Title: Pcdh10 Protocadherin 10, Rattus norvegicus

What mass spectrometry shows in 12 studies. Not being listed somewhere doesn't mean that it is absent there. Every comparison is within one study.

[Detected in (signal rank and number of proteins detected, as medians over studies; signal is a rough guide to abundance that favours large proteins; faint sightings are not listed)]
- nucleus accumbens  #1300 of 5900 (2 studies, 720 to 1900)
- cerebral cortex  #1800 of 3900 (1 study)
- cortical neurons  #2100 of 4700 (1 study)
- hippocampus  #2900 of 8000 (3 studies, 1800 to 3400)
- frontal cortex  #2700 of 5800 (2 studies, 2600 to 2700)
- brain  #2900 of 5700 (2 studies, 1800 to 4000)
- medial amygdala  #2800 of 4500 (1 study)
- medial prefrontal cortex  #3100 of 4500 (1 study)